**Aedes aegypti 110678485 (Cytochrome b5 heme-binding domain-containing protein)**

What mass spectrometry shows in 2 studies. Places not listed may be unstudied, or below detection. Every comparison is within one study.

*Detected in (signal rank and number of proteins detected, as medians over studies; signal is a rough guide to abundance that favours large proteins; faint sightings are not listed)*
  midgut [no. 630 of 2900 (1 study)]
  embryo (Aedes aegypti with Wolbachia pipientis) [no. 600 of 1000 (1 study)]
  testis (Aedes aegypti with Wolbachia pipientis) [no. 1400 of 2400 (1 study)]